**Protein composition of commercial soy sauce**

Soy sauce is brewed by growing the koji moulds Aspergillus oryzae and Aspergillus sojae on soybeans and wheat, then fermenting the mash in brine with salt-tolerant yeasts and bacteria. After long fermentation and pressing, the liquid keeps mostly proteins that resist digestion. The lyophilised sauce was analysed against soybean and microbial proteomes.

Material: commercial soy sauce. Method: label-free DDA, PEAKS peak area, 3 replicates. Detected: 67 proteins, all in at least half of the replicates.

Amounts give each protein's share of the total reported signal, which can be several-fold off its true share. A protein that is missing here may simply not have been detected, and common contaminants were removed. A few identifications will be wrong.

1. pepA (Aspergillopepsin-1) [16%]
2. rntA (Guanyl-specific ribonuclease T1) [13%]
3. tppA (tripeptidyl-peptidase II) [11%]
4. rntB (Ribonuclease T2) [9.1%]
5. OAory_01063780 (glucan 1 4-alpha-glucosidase) [6.7%]
6. GY1 (Glycinin G1) from Glycine max [6.2%]
7. dpp5 (Probable dipeptidyl-peptidase 5) [4.9%]
8. GY2 (Glycinin G2) from Glycine max [2.2%]
9. OAory_01103380 (Glycoside hydrolase family 31) [2.1%]
10. lap2 (probable leucine aminopeptidase 2) [1.6%]
11. mep (Extracellular metalloproteinase mep) [1.5%]
12. catB (Catalase B) [1.4%]
13. lapA (Leucine aminopeptidase A) [1.2%]
14. A0A386IRJ1 (Alkaline protease 1) [1.1%]
15. GY4 (Glycinin G4) from Glycine max [0.86%]
16. OAory_01078760 (Carboxypeptidase) [0.64%]
17. GY3 (Glycinin G3) from Glycine max [0.55%]
18. OAory_01016190 (Carboxypeptidase) [0.55%]
19. OAory_01089570 (Uncharacterized protein) [0.46%, found in 2 of 3]
20. AO090010000493 (Neutral protease 2) [0.42%]
21. lap1 (Leucine aminopeptidase 1) [0.41%]
22. GY5 (Glycinin G5) from Glycine max [0.4%]
23. OAory_01027880 (Ubiquitin 3 binding protein But2 C-terminal) [0.39%]
24. OAory_01099140 (Carboxypeptidase) [0.35%]
25. OAory_01110020 (Beta-mannosidase A) [0.31%]
26. bglA (Probable beta-glucosidase A) [0.31%]
27. OAory_01086880 (Peptidase S53 propeptide) [0.3%]
28. OAory_01041980 (Carboxypeptidase) [0.3%, found in 2 of 3]
29. OAory_01043920 (Cytidine deaminase) [0.29%]
30. OAory_01017260 (Purine nucleoside permease) [0.27%]
31. OAory_01010990 (Berberine/berberine domain protein) [0.27%]
32. OAory_01079580 (Aldose 1-epimerase) [0.23%, found in 2 of 3]
33. OAory_01049120 (IgE-binding protein) [0.21%]
34. OAory_01109480 (FAD linked oxidase domain-containing protein) [0.19%]
35. nagA (Beta-hexosaminidase) [0.19%]
36. OAory_01097830 (Unnamed protein product) [0.15%]
37. OAory_01057960 (BNR/Asp-box repeat domain protein) [0.13%]
38. OAory_01067410 (Endo-chitosanase) [0.11%, found in 2 of 3]
39. csnC (Endo-chitosanase C) [0.11%, found in 2 of 3]
40. OAory_01072610 (Histidine acid phosphatase) [0.11%]
41. catB (Catalase B) from Emericella nidulans [0.093%, found in 2 of 3]
42. OAory_01016610 (beta-glucosidase) [0.081%, found in 2 of 3]
43. CG-4 (Beta-conglycinin beta subunit 2) from Glycine max [0.071%, found in 2 of 3]
44. xlnD (Exo-1,4-beta-xylosidase xlnD) [0.069%]
45. pepA (Penicillopepsin-2) from Penicillium janthinellum [0.063%, found in 2 of 3]
46. mreB (FAD linked oxidase domain-containing protein) [0.06%]
47. OAory_01089830 (Phosphoesterase) [0.058%, found in 2 of 3]
48. lac (Beta-galactosidase) [0.055%, found in 2 of 3]
49. lacA (Beta-galactosidase A) [0.055%, found in 2 of 3]
50. aphC (Acid phosphatase) [0.052%, found in 2 of 3]
51. OAory_01018580 (Transcription factor domain-containing protein) [0.041%, found in 2 of 3]
52. OAory_01085660 (SGNH hydrolase-type esterase domain-containing protein) [0.038%, found in 2 of 3]
53. OAory_01044270 (Carboxypeptidase) [0.033%, found in 2 of 3]
54. OAory_01082190 (Sulphydryl oxidase) [0.028%, found in 2 of 3]
55. CG-3 (Beta-conglycinin alpha subunit 1) from Glycine max [0.027%, found in 2 of 3]
56. CG-2 (Beta-conglycinin alpha subunit 2) from Glycine max [0.027%, found in 2 of 3]
57. OAory_01027600 (dipeptidyl-peptidase IV) [0.023%, found in 2 of 3]
58. dpp4 (Dipeptidyl peptidase 4) [0.023%, found in 2 of 3]
59. mns1B (Mannosyl-oligosaccharide alpha-1,2-mannosidase 1B) [0.023%, found in 2 of 3]
60. OAory_01062510 (alpha-1 2-Mannosidase) [0.023%, found in 2 of 3]
61. OAory_01043740 (Glucoamylase) [0.016%, found in 2 of 3]
62. glaA (Glucoamylase) [0.016%, found in 2 of 3]
63. OAory_01023020 (Peptidase S28) [0.012%, found in 2 of 3]
64. OAory_01011990 (Alpha-galactosidase) [0.012%, found in 2 of 3]
65. aglA (Probable alpha-galactosidase A) [0.012%, found in 2 of 3]
66. OAory_01002620 (Neutral protease 2) [0.0036%, found in 2 of 3]
67. OAory_01031770 (Intradiol ring-cleavage dioxygenase) [0.0027%, found in 2 of 3]

Secreted Aspergillus hydrolases dominate: aspergillopepsin, ribonucleases T1 and T2, tripeptidyl- and dipeptidyl-peptidases, leucine aminopeptidases, carboxypeptidases and glucoamylase. These are the enzymes that break down soybean protein and starch during brewing. Soybean glycinins remain detectable, while relatively few proteins overall were identified in this heavily hydrolysed liquid.